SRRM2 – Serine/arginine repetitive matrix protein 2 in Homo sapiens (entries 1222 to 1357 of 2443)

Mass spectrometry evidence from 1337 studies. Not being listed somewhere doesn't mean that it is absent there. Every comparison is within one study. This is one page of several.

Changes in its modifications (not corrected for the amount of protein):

S1462 phosphorylation (Q9UQ35): human retinal pigment epithelial cells | USP7 inhibitor (4 h) vs untreated | 1.6× lower (n=2)
S1462 phosphorylation (Q9UQ35): human retinal pigment epithelial cells | okadaic acid vs untreated | 1.9× lower (n=3)
S1462 phosphorylation (Q9UQ35): differentiated human SGBS adipocytes at day 12 | 2 µM rosiglitazone vs solvent control | 1.8× higher (n=4)
S1462 phosphorylation (Q9UQ35): differentiated human SGBS adipocytes at day 12 vs human SGBS preadipocytes | differentiated adipocytes (solvent) vs preadipocytes | 2.2× lower (n=4)
S1462 and/or S1463 phosphorylation (Q9UQ35): human Jurkat T cells | activation for 15 min vs unstimulated | 4.5× higher (n=3)
S1462 and/or S1463 phosphorylation (Q9UQ35): human Jurkat T cells | activation for 6 h vs unstimulated | 7.5× higher (n=3)
S1462 and/or S1463 phosphorylation (Q9UQ35): human Jurkat T cells | activation for 18 h vs unstimulated | 2.4× higher (n=3)
S1463 phosphorylation (Q9UQ35): human 5637 bladder cancer cells | hypoxia and glucose deprivation vs normoxia and glucose-replete | quantified only in 5637 normoxia (n=3)
S1463 phosphorylation (Q9UQ35): human RPE1 epithelial cells | DYRK1B-SFB overexpression (doxycycline, 36 h) vs DYRK1B control line | 1.4× lower (n=2)
S1463 phosphorylation (Q9UQ35): differentiated human SGBS adipocytes at day 12 | 2 µM rosiglitazone vs solvent control | 1.5× higher (n=4)
S1463 phosphorylation (Q9UQ35): differentiated human SGBS adipocytes at day 12 vs human SGBS preadipocytes | differentiated adipocytes (solvent) vs preadipocytes | 1.9× lower (n=4)
S1463 phosphorylation (Q9UQ35): human skin-derived mast cells cultured from skin | SCF (30 min) vs untreated | quantified only in SCF 30 min (n=3)
S1463 phosphorylation (Q9UQ35): human skin-derived mast cells cultured from foreskin tissue | SCF (30 min) vs untreated | quantified only in SCF 30 min (n=3)
S1474 and/or S1478 phosphorylation (Q9UQ35): human MCF-7 breast cancer cells | FGF4 (1 h) vs untreated | 2.1× lower (n=3)
S1478 phosphorylation (Q9UQ35): human retinal pigment epithelial cells | USP7 inhibitor (2 h) vs untreated | 2× lower (n=3)
S1478 phosphorylation (Q9UQ35): human retinal pigment epithelial cells | USP7 inhibitor (4 h) vs untreated | 2× lower (n=2)
S1478 phosphorylation (Q9UQ35): human SW837 colorectal cancer cells | MRTX1257 (24 h) vs DMSO | 2× higher (n=4)
S1478 phosphorylation (Q9UQ35): human SW837 colorectal cancer cells | MRTX1257 (72 h) vs DMSO | 5.5× higher (n=4)
S1482 phosphorylation (Q9UQ35): human 5637 bladder cancer cells | hypoxia and glucose deprivation vs normoxia and glucose-replete | 1.8× higher (n=3)
S1482 phosphorylation (Q9UQ35): human MCF-7 breast cancer cells | FGF4 (1 h) vs untreated | 2.1× lower (n=3)
S1482 phosphorylation (Q9UQ35): human OVCAR5 ovarian cancer cells | cisplatin for 24 h vs untreated, V5-CT45 cells | 4.8× higher (n=4)
S1482 phosphorylation (Q9UQ35): human retinal pigment epithelial cells | USP7 inhibitor (2 h) vs untreated | 1.7× lower (n=3)
S1482 phosphorylation (Q9UQ35): human retinal pigment epithelial cells | USP7 inhibitor (4 h) vs untreated | 1.8× lower (n=2)
S1482 phosphorylation (Q9UQ35): human retinal pigment epithelial cells | okadaic acid vs untreated | 1.3× lower (n=3)
S1482 phosphorylation (Q9UQ35): human pluripotent stem cells differentiating into cerebral organoids | 8 days vs 0 min of differentiation | 1.4× lower (n=4)
S1483 phosphorylation (Q9UQ35): human 5637 bladder cancer cells | hypoxia and glucose deprivation vs normoxia and glucose-replete | 1.8× higher (n=3)
S1483 phosphorylation (Q9UQ35): human MCF-7 breast cancer cells | FGF4 (1 h) vs untreated | 2.4× lower (n=3)
S1483 phosphorylation (Q9UQ35): human retinal pigment epithelial cells | USP7 inhibitor (2 h) vs untreated | 1.7× lower (n=3)
S1483 phosphorylation (Q9UQ35): human retinal pigment epithelial cells | USP7 inhibitor (4 h) vs untreated | 1.8× lower (n=2)
S1483 phosphorylation (Q9UQ35): human retinal pigment epithelial cells | okadaic acid vs untreated | 1.4× lower (n=3)
S1483 phosphorylation (Q9UQ35): human RPE1 epithelial cells | DYRK1B-SFB overexpression (doxycycline, 36 h) vs DYRK1B control line | 1.6× lower (n=2)
S1483 phosphorylation (Q9UQ35): human pluripotent stem cells differentiating into cerebral organoids | 4 days vs 0 min of differentiation | 2.1× lower (n=4)
S1483 phosphorylation (Q9UQ35): human pluripotent stem cells differentiating into cerebral organoids | 8 days vs 0 min of differentiation | 1.8× lower (n=4)
S1483 phosphorylation (Q9UQ35): human SW-480 colorectal adenocarcinoma cells | LB-100 (4 µM, 12 h) vs untreated | 2.1× lower (n=4)
S1497 phosphorylation (Q9UQ35): human Jurkat T cells | activation for 18 h vs unstimulated | 1.6× lower (n=3)
S1497 phosphorylation (Q9UQ35): human MIA PaCa-2 pancreatic cancer cells | MRTX1257 (24 h) vs DMSO | 2.8× higher (n=4)
S1497 phosphorylation (Q9UQ35): human retinal pigment epithelial cells | USP7 inhibitor (4 h) vs untreated | 1.4× lower (n=2)
S1497 phosphorylation (Q9UQ35): human RPE1 epithelial cells | DYRK1B-SFB overexpression (doxycycline, 36 h) vs DYRK1B control line | 1.4× lower (n=2)
S1497 phosphorylation (Q9UQ35): human SW-480 colorectal adenocarcinoma cells | LB-100 (4 µM, 12 h) vs untreated | 1.7× lower (n=4)
S1497 and/or S1499 phosphorylation (Q9UQ35): human foreskin fibroblast HFF-1 cells | monkeypox virus infection (24 h) vs mock | 2.2× lower (n=5)
S1497 and/or S1499 phosphorylation (Q9UQ35): human RPE-1 retinal pigment epithelial cells | kinase-dead DYRK1A(K188R)-SFB vs wild-type DYRK1A-SFB overexpression | 1.4× lower (n=4)
S1497 and/or S1499 and/or S1502 phosphorylation (Q9UQ35): human U2OS cells | longdaysin (10 µM, 48 h) vs DMSO | 1.5× lower (n=3)
S1499 phosphorylation (Q9UQ35): human retinal pigment epithelial cells | USP7 inhibitor (4 h) vs untreated | 1.4× lower (n=2)
S1499 phosphorylation (Q9UQ35): human retinal pigment epithelial cells | okadaic acid vs untreated | 1.3× lower (n=3)
S1499 phosphorylation (Q9UQ35): human RPE1 epithelial cells | DYRK1B-SFB overexpression (doxycycline, 36 h) vs DYRK1B control line | 1.4× lower (n=2)
S1499 phosphorylation (Q9UQ35): human pluripotent stem cells differentiating into cerebral organoids | 8 days vs 0 min of differentiation | 1.7× lower (n=4)
S1499 phosphorylation (Q9UQ35): human SW-480 colorectal adenocarcinoma cells | LB-100 (4 µM, 12 h) vs untreated | 1.7× lower (n=4)
S1499 phosphorylation (Q9UQ35): human SW837 colorectal cancer cells | MRTX1257 (72 h) vs DMSO | 3.1× higher (n=4)
S150 phosphorylation (Q9UQ35): human PANC-1 pancreatic carcinoma cells | vvDD-IL2 vaccinia virus infection vs mock | 1.4× higher (n=4)
S150 phosphorylation (Q9UQ35): human RPE-1 retinal pigment epithelial cells | DYRK1A(WT)-SFB overexpression vs parental | 2.3× lower (n=4)
S150 phosphorylation (Q9UQ35): human RPE-1 retinal pigment epithelial cells | kinase-dead DYRK1A(K188R)-SFB vs wild-type DYRK1A-SFB overexpression | 2.6× higher (n=4)
S1501 phosphorylation (Q9UQ35): patient-derived glioblastoma stem-like cells grown in culture | Humanin (200 nM, 15 min) vs untreated | 8.3× higher (n=3)
S1501 phosphorylation (Q9UQ35): human retinal pigment epithelial cells | okadaic acid vs untreated | 1.3× lower (n=3)
S1502 phosphorylation (Q9UQ35): human foreskin fibroblast HFF-1 cells | monkeypox virus infection (24 h) vs mock | 2.4× lower (n=5)
S1502 phosphorylation (Q9UQ35): human Jurkat T cells | activation for 18 h vs unstimulated | 1.7× lower (n=3)
S1502 phosphorylation (Q9UQ35): human MIA PaCa-2 pancreatic cancer cells | MRTX1257 (24 h) vs DMSO | 2.4× higher (n=4)
S1502 phosphorylation (Q9UQ35): human retinal pigment epithelial cells | okadaic acid vs untreated | 1.4× lower (n=3)
S1502 phosphorylation (Q9UQ35): human RPE1 epithelial cells | DYRK1B-SFB overexpression (doxycycline, 36 h) vs DYRK1B control line | 1.4× lower (n=2)
S1502 phosphorylation (Q9UQ35): human skin-derived mast cells cultured from skin | SCF (8 min) vs untreated | 2.1× lower (n=3)
S1502 phosphorylation (Q9UQ35): human skin-derived mast cells cultured from foreskin tissue | SCF (8 min) vs untreated | 2.1× lower (n=3)
S1502 phosphorylation (Q9UQ35): human SW-480 colorectal adenocarcinoma cells | LB-100 (4 µM, 12 h) vs untreated | 1.8× lower (n=4)
S1517 phosphorylation (Q9UQ35): human retinal pigment epithelial cells | USP7 inhibitor (2 h) vs untreated | 1.4× lower (n=3)
S1517 phosphorylation (Q9UQ35): human retinal pigment epithelial cells | USP7 inhibitor (4 h) vs untreated | 2× lower (n=2)
S1517 phosphorylation (Q9UQ35): human retinal pigment epithelial cells | okadaic acid vs untreated | 2.3× lower (n=3)
S1517 phosphorylation (Q9UQ35): human RPE1 epithelial cells | DYRK1B-SFB overexpression (doxycycline, 36 h) vs DYRK1B control line | 1.4× lower (n=2)
S1517 phosphorylation (Q9UQ35): human SW837 colorectal cancer cells | MRTX1257 (72 h) vs DMSO | 5.7× higher (n=4)
S1519 phosphorylation (Q9UQ35): human BL-2 Burkitt lymphoma cells | 30 min anti-IgM stimulation vs unstimulated, both with DMSO solvent | 1.4× higher (n=2)
S1519 phosphorylation (Q9UQ35): human retinal pigment epithelial cells | USP7 inhibitor (2 h) vs untreated | 1.6× lower (n=3)
S1519 phosphorylation (Q9UQ35): human retinal pigment epithelial cells | USP7 inhibitor (4 h) vs untreated | 2× lower (n=2)
S1519 phosphorylation (Q9UQ35): human retinal pigment epithelial cells | okadaic acid vs untreated | 1.5× lower (n=3)
S1519 phosphorylation (Q9UQ35): human RPE1 epithelial cells | DYRK1B-SFB overexpression (doxycycline, 36 h) vs DYRK1B control line | 1.6× lower (n=2)
S1521 phosphorylation (Q9UQ35): human retinal pigment epithelial cells | USP7 inhibitor (2 h) vs untreated | 1.4× lower (n=3)
S1521 phosphorylation (Q9UQ35): human retinal pigment epithelial cells | USP7 inhibitor (4 h) vs untreated | 2× lower (n=2)
S1521 phosphorylation (Q9UQ35): human retinal pigment epithelial cells | okadaic acid vs untreated | 1.9× lower (n=3)
S1521 phosphorylation (Q9UQ35): human RPE-1 retinal pigment epithelial cells | DYRK1A(WT)-SFB overexpression vs parental | 1.6× lower (n=4)
S1521 phosphorylation (Q9UQ35): human SW837 colorectal cancer cells | MRTX1257 (72 h) vs DMSO | 4.6× higher (n=4)
S1522 phosphorylation (Q9UQ35): human retinal pigment epithelial cells | USP7 inhibitor (4 h) vs untreated | 1.6× lower (n=2)
S1522 phosphorylation (Q9UQ35): human retinal pigment epithelial cells | okadaic acid vs untreated | 1.8× lower (n=3)
S1522 phosphorylation (Q9UQ35): human SW837 colorectal cancer cells | MRTX1257 (72 h) vs DMSO | 3.8× higher (n=4)
S1537 phosphorylation (Q9UQ35): human 59M ovarian cancer cells | CT45 siRNA vs control siRNA, untreated | 3.5× higher (n=4)
S1537 phosphorylation (Q9UQ35): human DLD-1 cells | 10% serum (10 min) vs untreated | 6.6× lower (n=4)
S1537 phosphorylation (Q9UQ35): human MIA PaCa-2 pancreatic cancer cells | MRTX1257 (24 h) vs DMSO | 2.2× higher (n=4)
S1539 phosphorylation (Q9UQ35): human BL-2 Burkitt lymphoma cells | 30 min anti-IgM stimulation vs unstimulated, both with DMSO solvent | 1.4× higher (n=2)
S1539 phosphorylation (Q9UQ35): human BL-2 Burkitt lymphoma cells | rapamycin vs DMSO, both with anti-IgM | 1.7× lower (n=2)
S1539 phosphorylation (Q9UQ35): human HCT116 cells | Salmonella infection for 2 h vs 30 min | 1.6× higher (n=3)
S1541 phosphorylation (Q9UQ35): human BL-2 Burkitt lymphoma cells | 30 min anti-IgM stimulation vs unstimulated, both with DMSO solvent | 1.5× higher (n=2)
S1541 phosphorylation (Q9UQ35): human BL-2 Burkitt lymphoma cells | rapamycin vs DMSO, both with anti-IgM | 1.6× lower (n=2)
S1541 phosphorylation (Q9UQ35): human cardiac myocytes (HCM) in culture | 10% serum (10 min) vs untreated | 3.2× higher (n=4)
S1541 phosphorylation (Q9UQ35): human OVCAR5 ovarian cancer cells | cisplatin for 24 h vs untreated, V5 control cells | 4.1× higher (n=4)
S1541 phosphorylation (Q9UQ35): human RPE1 epithelial cells | DYRK1B-SFB overexpression (doxycycline, 36 h) vs DYRK1B control line | 1.4× higher (n=2)
S1542 phosphorylation (Q9UQ35): human cardiac myocytes (HCM) in culture | 10% serum (10 min) vs untreated | 260× lower (n=4)
S1542 phosphorylation (Q9UQ35): human NCI-H358 lung cancer cells | MRTX1257 (24 h) vs DMSO | 1.4× higher (n=4)
S1542 phosphorylation (Q9UQ35): human foreskin fibroblast HFF-1 cells | monkeypox virus infection (24 h) vs mock | 4.9× lower (n=5)
S1542 phosphorylation (Q9UQ35): human MM.1S multiple myeloma cells | 18 nM carfilzomib (24 h) vs DMSO | 7.7× higher (n=3)
S1542 phosphorylation (Q9UQ35): human retinal pigment epithelial cells | okadaic acid vs untreated | 1.6× lower (n=3)
S1542 phosphorylation (Q9UQ35): human RPE-1 retinal pigment epithelial cells | DYRK1A(WT)-SFB overexpression vs parental | 2× higher (n=4)
S1542 phosphorylation (Q9UQ35): human RPE-1 retinal pigment epithelial cells | kinase-dead DYRK1A(K188R)-SFB vs wild-type DYRK1A-SFB overexpression | 1.7× lower (n=4)
S1550 phosphorylation (Q9UQ35): human A549-ACE2 cells | SARS-CoV-2 infection (24 h) vs mock | 1.8× lower (n=3)
S1550 phosphorylation (Q9UQ35): human skin-derived mast cells cultured from skin | SCF (30 min) vs untreated | 4.2× lower (n=3)
S1550 phosphorylation (Q9UQ35): human skin-derived mast cells cultured from foreskin tissue | SCF (30 min) vs untreated | 4.2× lower (n=3)
S1552 phosphorylation (Q9UQ35): human BL-2 Burkitt lymphoma cells | 30 min anti-IgM stimulation vs unstimulated, both with DMSO solvent | 1.4× lower (n=2)
S1552 phosphorylation (Q9UQ35): human NCI-H358 lung cancer cells | MRTX1257 (24 h) vs DMSO | 1.6× higher (n=4)
S1552 phosphorylation (Q9UQ35): human NCI-H358 lung cancer cells | MRTX1257 (72 h) vs DMSO | 1.7× higher (n=4)
S1552 phosphorylation (Q9UQ35): human foreskin fibroblast HFF-1 cells | monkeypox virus infection (24 h) vs mock | 2.8× lower (n=5)
S1552 phosphorylation (Q9UQ35): human OVCAR5 ovarian cancer cells | cisplatin for 24 h vs untreated, V5-CT45 cells | quantified only in CT45 cisplatin 24h (n=4)
S1552 phosphorylation (Q9UQ35): human pluripotent stem cells differentiating into cerebral organoids | 4 days vs 0 min of differentiation | 1.4× higher (n=4)
S1552 phosphorylation (Q9UQ35): human SW837 colorectal cancer cells | MRTX1257 (72 h) vs DMSO | 1.8× higher (n=4)
S1557 phosphorylation (Q9UQ35): human RPE-1 retinal pigment epithelial cells | DYRK1A(WT)-SFB overexpression vs parental | 2× higher (n=4)
S1557 phosphorylation (Q9UQ35): human RPE-1 retinal pigment epithelial cells | kinase-dead DYRK1A(K188R)-SFB vs wild-type DYRK1A-SFB overexpression | 1.7× lower (n=4)
S1559 phosphorylation (Q9UQ35): human RPE1 epithelial cells | DYRK1B-SFB overexpression (doxycycline, 36 h) vs DYRK1B control line | 1.4× higher (n=2)
S1561 phosphorylation (Q9UQ35): human PANC-1 pancreatic carcinoma cells | vvDD-IL2 vaccinia virus infection vs mock | 1.5× lower (n=4)
S1561 phosphorylation (Q9UQ35): human retinal pigment epithelial cells | USP7 inhibitor (2 h) vs untreated | 1.4× lower (n=3)
S1561 phosphorylation (Q9UQ35): human retinal pigment epithelial cells | USP7 inhibitor (4 h) vs untreated | 1.5× lower (n=2)
S1561 phosphorylation (Q9UQ35): human retinal pigment epithelial cells | okadaic acid vs untreated | 1.4× lower (n=3)
S1562 phosphorylation (Q9UQ35): human MIA PaCa-2 pancreatic cancer cells | MRTX1257 (24 h) vs DMSO | 2× higher (n=4)
S1562 phosphorylation (Q9UQ35): human PANC-1 pancreatic carcinoma cells | vvDD-IL2 vaccinia virus infection vs mock | 2× lower (n=4)
S1562 phosphorylation (Q9UQ35): human retinal pigment epithelial cells | USP7 inhibitor (2 h) vs untreated | 1.7× lower (n=3)
S1562 phosphorylation (Q9UQ35): human retinal pigment epithelial cells | USP7 inhibitor (4 h) vs untreated | 2.7× lower (n=2)
S1562 phosphorylation (Q9UQ35): human retinal pigment epithelial cells | okadaic acid vs untreated | 1.7× lower (n=3)
S1562 phosphorylation (Q9UQ35): human pluripotent stem cells differentiating into cerebral organoids | 4 days vs 0 min of differentiation | 1.3× lower (n=4)
S1562 phosphorylation (Q9UQ35): human pluripotent stem cells differentiating into cerebral organoids | 8 days vs 0 min of differentiation | 1.5× lower (n=4)
S1579 phosphorylation (Q9UQ35): human Jurkat T cells | activation for 6 h vs unstimulated | 1.5× lower (n=3)
S1579 phosphorylation (Q9UQ35): human RPE-1 retinal pigment epithelial cells | DYRK1A(WT)-SFB overexpression vs parental | 1.5× higher (n=4)
S1579 phosphorylation (Q9UQ35): human RPE-1 retinal pigment epithelial cells | kinase-dead DYRK1A(K188R)-SFB vs wild-type DYRK1A-SFB overexpression | 1.5× lower (n=4)
S1581 phosphorylation (Q9UQ35): human MIA PaCa-2 pancreatic cancer cells | MRTX1257 (24 h) vs DMSO | 3.7× higher (n=4)
S1581 phosphorylation (Q9UQ35): human OVCAR5 ovarian cancer cells | cisplatin for 24 h vs untreated, V5-CT45 cells | 1.8× higher (n=4)
S1581 phosphorylation (Q9UQ35): human retinal pigment epithelial cells | USP7 inhibitor (2 h) vs untreated | 1.5× lower (n=3)
S1581 phosphorylation (Q9UQ35): human retinal pigment epithelial cells | USP7 inhibitor (4 h) vs untreated | 1.5× lower (n=2)
S1581 phosphorylation (Q9UQ35): human retinal pigment epithelial cells | okadaic acid vs untreated | 1.8× lower (n=3)
S1581 phosphorylation (Q9UQ35): human SW837 colorectal cancer cells | MRTX1257 (24 h) vs DMSO | 2.3× higher (n=4)
S1581 phosphorylation (Q9UQ35): human SW837 colorectal cancer cells | MRTX1257 (72 h) vs DMSO | 4× higher (n=4)
S1581 and/or S1582 phosphorylation (Q9UQ35): human Jurkat T cells | activation for 6 h vs unstimulated | 2.2× lower (n=3)
S1581 and/or S1582 phosphorylation (Q9UQ35): human Jurkat T cells | activation for 18 h vs unstimulated | 2× lower (n=3)
S1582 phosphorylation (Q9UQ35): human MIA PaCa-2 pancreatic cancer cells | MRTX1257 (24 h) vs DMSO | 3.7× higher (n=4)
S1582 phosphorylation (Q9UQ35): human OVCAR5 ovarian cancer cells | cisplatin for 24 h vs untreated, V5-CT45 cells | 3.6× higher (n=4)
S1582 phosphorylation (Q9UQ35): human retinal pigment epithelial cells | USP7 inhibitor (2 h) vs untreated | 1.5× lower (n=3)